Grm7 Metabotropic glutamate receptor 7, Rattus norvegicus

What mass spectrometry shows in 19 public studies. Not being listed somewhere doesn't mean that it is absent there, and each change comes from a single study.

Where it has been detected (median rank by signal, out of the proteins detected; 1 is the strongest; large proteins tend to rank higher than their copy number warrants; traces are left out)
lateral septum | rank 1100 of 3800 (1 study)
hippocampus | rank 1700 of 5600 (5 studies, 940 to 3500)
medial prefrontal cortex | rank 1700 of 4500 (1 study)
frontal cortex | rank 2200 of 5800 (2 studies, 1400 to 3000)
nucleus accumbens | rank 2200 of 5900 (2 studies, 2100 to 2400)
medial amygdala | rank 2000 of 4500 (1 study)
brain | rank 2200 of 3300 (3 studies, 1300 to 3600)
cortical neurons | rank 2800 of 4700 (1 study)
neurointermediate lobe of pituitary | rank 3700 of 7800 (1 study)
spinal cord | rank 3800 of 6600 (3 studies, 1900 to 4100)

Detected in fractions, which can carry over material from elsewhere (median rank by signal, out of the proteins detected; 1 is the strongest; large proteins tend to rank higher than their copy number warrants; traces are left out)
frontal cortex, synaptosomes | rank 1000 of 6700 (1 study)

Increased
Fbxw7 siRNA knockdown vs non-targeting control siRNA [rat primary oligodendrocyte precursor cells differentiated into oligodendrocytes in culture for 72 h after siRNA electroporation]: 1.6-fold (n=5)